Title: Cilia- and flagella-associated protein 52 (PF3D7_1348700) in Plasmodium falciparum

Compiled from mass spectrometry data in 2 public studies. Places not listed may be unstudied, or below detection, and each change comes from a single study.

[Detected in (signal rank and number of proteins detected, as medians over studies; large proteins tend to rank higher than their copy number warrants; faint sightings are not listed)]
- stage V gametocytes — #450 of 2300 (1 study)
- cultured cells — #1800 of 4100 (1 study)
- gametocytes — #2000 of 4700 (1 study)

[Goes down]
- GD1 knockout vs wild type, day 5, in Plasmodium falciparum gametocytes in cultured human red blood cells: 4.5-fold (n=5)
- DPL deletion vs wild type, day 6, in Plasmodium falciparum IGP2 gametocytes in cultured human red blood cells: 4-fold (n=4)
- DPL deletion vs wild type, day 9, in Plasmodium falciparum IGP2 gametocytes in cultured human red blood cells: 6.1-fold (n=4)
- DPL deletion vs wild type, day 12, in Plasmodium falciparum IGP2 gametocytes in cultured human red blood cells: 7.5-fold (n=4)